# sucC, Succinate--CoA ligase [ADP-forming] subunit beta, Pseudomonas aeruginosa

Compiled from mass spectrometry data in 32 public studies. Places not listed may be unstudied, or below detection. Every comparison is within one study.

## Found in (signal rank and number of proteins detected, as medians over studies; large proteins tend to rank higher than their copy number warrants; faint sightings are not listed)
  cultured cells (Pseudomonas aeruginosa with Pseudomonas phage WCHPA-P1): rank 20 of 3400 (1 study)
  cultured cells: rank 33 of 2400 (23 studies, middle half 22 to 46)
  cultured cells (Pseudomonas aeruginosa with Pseudomonas phage phiKZ): rank 40 of 3000 (2 studies, 36 to 44)
  intracellular in epithelial cells (Pseudomonas aeruginosa with Homo sapiens): rank 56 of 4200 (1 study)
  pellicle biofilm: rank 230 of 1800 (1 study)

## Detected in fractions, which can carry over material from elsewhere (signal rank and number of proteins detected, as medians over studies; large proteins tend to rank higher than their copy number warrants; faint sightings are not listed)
  cultured cells, cell surface: rank 14 of 930 (1 study)
  cultured cells, soluble fraction: rank 48 of 2200 (1 study)
  cultured cells, membranes: rank 76 of 3600 (1 study)
  cultured cells, polyphosphate granule-enriched pellet: rank 76 of 720 (1 study)
  cultured cells, culture medium: rank 66 of 520 (2 studies, 34 to 99)
  cultured cells, extracellular vesicles: rank 170 of 1500 (2 studies, 110 to 240)

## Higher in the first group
  Pseudomonas aeruginosa UCBPP-PA14 cells in MOPS minimal medium | nutrient-replete growth vs 48 h nitrogen starvation | 2.2× (n=4)

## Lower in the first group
  Pseudomonas aeruginosa clinical isolate LESB58 grown in cation-adjusted Mueller-Hinton broth | carbenicillin (4 h) vs untreated 4 h control | 1.7× (n=4)